== Amuc_2129 Nickel-dependent hydrogenase large subunit, Akkermansia muciniphila ==

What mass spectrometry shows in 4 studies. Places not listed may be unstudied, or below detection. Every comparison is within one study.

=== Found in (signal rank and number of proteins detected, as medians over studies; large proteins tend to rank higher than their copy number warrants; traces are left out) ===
cultured cells — rank 580 of 1100 (2 studies, 390 to 760)
feces (Mus musculus with Bacteroides caecimuris with Akkermansia muciniphila) — rank 1900 of 3900 (1 study)

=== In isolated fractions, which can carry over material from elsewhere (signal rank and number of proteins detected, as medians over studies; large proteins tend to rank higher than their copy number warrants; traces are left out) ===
cultured cells, extracellular vesicles — rank 230 of 1200 (1 study)

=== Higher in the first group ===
added Akkermansia muciniphila vs Bacteroides caecimuris alone, in control mice [feces of gnotobiotic mice colonized with Bacteroides caecimuris]: quantified only in wild type, +Akkermansia (n=6)
added Akkermansia muciniphila vs Bacteroides caecimuris alone, in Hsp60-deleted mice [feces of gnotobiotic mice colonized with Bacteroides caecimuris]: quantified only in Hsp60 deletion, +Akkermansia (n=6)